## NADH dehydrogenase [ubiquinone] 1 beta subcomplex subunit 10 (Ndufb10), Rattus norvegicus

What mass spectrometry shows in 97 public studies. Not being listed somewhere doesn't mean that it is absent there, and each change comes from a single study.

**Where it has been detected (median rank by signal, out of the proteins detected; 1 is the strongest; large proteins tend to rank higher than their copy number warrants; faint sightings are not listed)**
* kidney tubules	no. 110 of 5900 (1 study)
* atrial cardiomyocytes	no. 130 of 4400 (1 study)
* left ventricle	no. 160 of 5400 (1 study)
* glomerulus	no. 190 of 6200 (1 study)
* heart	no. 160 of 3200 (10 studies, middle half 110 to 200)
* heart left ventricle	no. 170 of 3000 (6 studies, 80 to 260)
* right ventricle	no. 250 of 5300 (1 study)
* spinal dorsal horn	no. 170 of 1700 (1 study)
* cerebral cortex	no. 290 of 3900 (1 study)
* cerebellar white matter	no. 320 of 4900 (1 study)
* cerebellum molecular layer	no. 330 of 5100 (1 study)
* submandibular gland	no. 330 of 4700 (1 study)
* kidney	no. 400 of 6200 (4 studies, 290 to 710)
* nucleus accumbens	no. 440 of 5900 (2 studies, 230 to 640)
* plantaris muscle	no. 200 of 1100 (1 study)
* hippocampus	no. 400 of 4200 (10 studies, middle half 350 to 590)
* left atrium	no. 520 of 5600 (1 study)
* trigeminal ganglion	no. 480 of 4800 (1 study)
* right atrium	no. 530 of 5700 (1 study)
* neocortex	no. 410 of 3300 (1 study)
* cardiomyocytes	no. 460 of 4000 (3 studies, 140 to 2000)
* brain	no. 460 of 3300 (5 studies, 280 to 680)
* spinal cord	no. 700 of 6700 (2 studies, 530 to 880)
* frontal cortex	no. 660 of 5800 (2 studies, 300 to 1000)
* cortical neurons	no. 510 of 3300 (2 studies, 390 to 630)
* INS-1E cells	no. 710 of 6300 (2 studies, 600 to 820)
* medial prefrontal cortex	no. 620 of 4500 (1 study)
* visual cortex	no. 430 of 1900 (1 study)
* primitive heart tube	no. 840 of 7100 (1 study)
* cochlea	no. 470 of 2000 (1 study)
* spermatocytes	no. 700 of 4300 (1 study)
* skeletal muscle	no. 660 of 3400 (1 study)
* tibialis anterior muscle	no. 280 of 640 (1 study)
* Sertoli cells	no. 800 of 4400 (1 study)
* medial amygdala	no. 810 of 4500 (1 study)
* liver	no. 740 of 3600 (8 studies, middle half 580 to 750)
* spermatids	no. 820 of 4200 (1 study)
* primary hepatocytes	no. 590 of 2200 (1 study)
* bone marrow mesenchymal stromal cells	no. 1100 of 7300 (1 study)
* prostate	no. 820 of 3900 (1 study)
* biotube graft	no. 540 of 1600 (1 study)
* heart primordium	no. 1200 of 7200 (1 study)
* PC12 cells	no. 910 of 3600 (1 study)
* cultured neuronal cells	no. 1200 of 6300 (1 study)
* lung	no. 1500 of 7600 (2 studies, 690 to 2300)
* colon	no. 760 of 1800 (1 study)
* liver microtissues	no. 540 of 880 (1 study)
* cardiac fibroblasts	no. 980 of 2800 (1 study)
* cardiomyocyte-neuron co-culture	no. 980 of 2500 (1 study)
* INS-1 cells	no. 1500 of 5000 (1 study)
* RCS cells	no. 1300 of 3400 (1 study)
* R28 cells	no. 1500 of 4200 (1 study)
* testis	no. 1500 of 4400 (2 studies, 1300 to 1800)
* neurointermediate lobe of pituitary	no. 2100 of 7400 (2 studies, 1700 to 2500)
* astrocytes	no. 1500 of 3700 (1 study)
* ovary	no. 1200 of 2400 (1 study)
* NR8383 cells	no. 2300 of 6000 (1 study)
* thymus	no. 1900 of 3800 (1 study)
* oligodendrocyte precursor cells	no. 2100 of 3400 (1 study)

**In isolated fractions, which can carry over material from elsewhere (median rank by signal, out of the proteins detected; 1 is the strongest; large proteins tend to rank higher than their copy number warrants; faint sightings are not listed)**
* kidney, mitochondria	no. 35 of 810 (1 study)
* L6 myoblasts, membranes	no. 180 of 6200 (1 study)
* INS-1E cells, nucleus	no. 320 of 9300 (1 study)
* right ventricle, mitochondria	no. 220 of 2500 (1 study)
* hippocampus, synaptosomes	no. 210 of 2100 (1 study)
* heart, mitochondria	no. 170 of 790 (1 study)
* hippocampus, synaptoneurosomes	no. 380 of 3800 (1 study)
* striatum, membranes	no. 300 of 2400 (1 study)
* INS-1E cells, membranes	no. 680 of 9300 (1 study)
* frontal cortex, synaptosomes	no. 620 of 6700 (1 study)
* liver, microsomes	no. 680 of 5400 (1 study)

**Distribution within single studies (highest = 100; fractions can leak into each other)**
* left ventricle 100, right ventricle 51, right atrium 16, left atrium 13
* kidney 100, skeletal muscle 85, testis 24, lung 15
* kidney 100, brain 86, liver 52, testis 27
* fractions of INS-1E cells: nucleus 100, membranes 27, whole 21, cytoplasm 1

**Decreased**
* angiotumoroid (tumor cells plus microvascular fragments) vs tumor cell spheroid, in angiotumoroids of primary rat breast tumor cells co-cultured with adipose-derived microvascular fragments in low-attachment culture vs spheroids of primary rat breast tumor cells grown in low-attachment culture: 1.8x (n=4)
* angiotumoroid (tumor cells plus microvascular fragments) vs microvascular fragment spheroid, in angiotumoroids of primary rat breast tumor cells co-cultured with adipose-derived microvascular fragments in low-attachment culture vs spheroids of rat adipose-derived microvascular fragments grown in low-attachment culture: 1.7x (n=4)
* 15 days vs day of myocardial infarction, untreated, in heart tissue of rats: 1.6x (n=3)
* Tbx18 transduction vs GFP transduction, in neonatal rat ventricular myocytes in culture: 1.3x (n=5)

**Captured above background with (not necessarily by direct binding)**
* PDE2A2-mCherry pull-down vs mCherry alone, in RFP-Trap pull-downs from neonatal rat ventricular myocytes: quantified only in PDE2A2 bait (n=3)

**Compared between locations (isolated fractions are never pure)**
* brain vs liver, in Rattus norvegicus: 1.7x higher (n=3)
* cardiac fibroblasts vs cardiomyocytes, in Rattus norvegicus: 3.5x lower (n=3)
* defect callus with scaffold vs contralateral bone, diabetic rats, 21 days, in femoral bone tissue of rats: 1.3x higher (n=4)
* cytoplasm vs total lysate, in Rattus norvegicus INS-1E cells: 65x lower (n=3)
* nucleus vs total lysate, in Rattus norvegicus INS-1E cells: 4.5x higher (n=3)
* kidney vs liver, in Rattus norvegicus: 1.9x higher (n=3)
* tubules vs glomeruli, after ex vivo perifusion, in Rattus norvegicus: 2x higher (n=3)
* left atrium vs left ventricle, in heart tissue of rats: 7.5x lower (n=3)
* lung vs kidney, in Rattus norvegicus: 7.2x lower (n=4)
* right atrium vs right ventricle, in heart tissue of rats: 3.2x lower (n=3)
* testis vs kidney, in Rattus norvegicus: 4x lower (n=4)
* testis vs liver, in Rattus norvegicus: 1.8x lower (n=3)